**Rhodotorula toruloides RHTO_05713 (SUMO-activating enzyme subunit 1)**

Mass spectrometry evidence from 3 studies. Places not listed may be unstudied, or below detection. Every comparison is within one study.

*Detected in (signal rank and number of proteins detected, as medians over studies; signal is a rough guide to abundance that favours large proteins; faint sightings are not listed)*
  cultured cells | rank 1500 of 2800 (3 studies, 1300 to 1800)

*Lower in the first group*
  Rhodotorula toruloides cells grown on xylose in batch bioreactors | 120 h stationary phase vs 48 h exponential phase | 2× (n=3)
  Rhodotorula toruloides cells grown on xylose in batch bioreactors | 168 h late stationary phase vs 48 h exponential phase | 1.8× (n=3)